WAPL1 – Wings apart-like protein 1 in Arabidopsis thaliana

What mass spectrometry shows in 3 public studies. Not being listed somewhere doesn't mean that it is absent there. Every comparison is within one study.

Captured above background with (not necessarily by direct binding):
- streptavidin pull-downs from biotin-treated 7-day-old Arabidopsis thaliana seedlings; GBPL3-TurboID-3HA pull-down vs wild-type control pull-down: quantified only in GBPL3 bait (n=2)
- biotin-labelled streptavidin pull-downs from transgenic Arabidopsis thaliana seedlings expressing nuclear TurboID-YFP; histone H2B-TurboID pull-down vs nuclear TurboID-YFP control: 2.9x (n=3)
- GFP-trap pull-downs from nuclei of Arabidopsis thaliana shoot tissue; CHR4 pull-down vs YFP alone: quantified only in CHR4 bait (n=3)
- GFP-trap pull-downs from nuclei of Arabidopsis thaliana shoot tissue; AP1 pull-down vs YFP alone: quantified only in AP1 bait (n=3)